## ACIN1 – Apoptotic chromatin condensation inducer in the nucleus, Macaca mulatta

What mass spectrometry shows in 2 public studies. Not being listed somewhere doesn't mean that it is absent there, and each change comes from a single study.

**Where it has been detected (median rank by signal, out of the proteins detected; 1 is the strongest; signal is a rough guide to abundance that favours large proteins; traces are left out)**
thymus: rank 950 of 6800 (1 study)
fallopian tube: rank 1500 of 6400 (1 study)
pituitary gland: rank 1600 of 7200 (1 study)
skin of back: rank 1500 of 5300 (1 study)
adrenal gland: rank 1800 of 7100 (1 study)
cecum: rank 1800 of 6500 (1 study)
uterus: rank 1600 of 4800 (1 study)
stomach: rank 1900 of 6600 (1 study)
spleen: rank 1900 of 6400 (1 study)
lung: rank 1800 of 6200 (1 study)
ovary: rank 1700 of 4400 (1 study)
kidney: rank 2100 of 5900 (1 study)
thyroid gland: rank 2000 of 5000 (1 study)
duodenum: rank 2200 of 5900 (1 study)
ileocecum: rank 2300 of 5300 (1 study)
pancreas: rank 2300 of 5300 (1 study)
aortic arch: rank 2300 of 4800 (1 study)
hippocampus: rank 3400 of 5800 (1 study)
liver: rank 3300 of 4900 (1 study)
supramarginal gyrus: rank 3700 of 6200 (1 study)

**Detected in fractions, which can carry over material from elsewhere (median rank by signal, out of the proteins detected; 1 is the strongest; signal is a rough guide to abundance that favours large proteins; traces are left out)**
prefrontal cortex, heat-stable fraction: rank 270 of 1200 (1 study)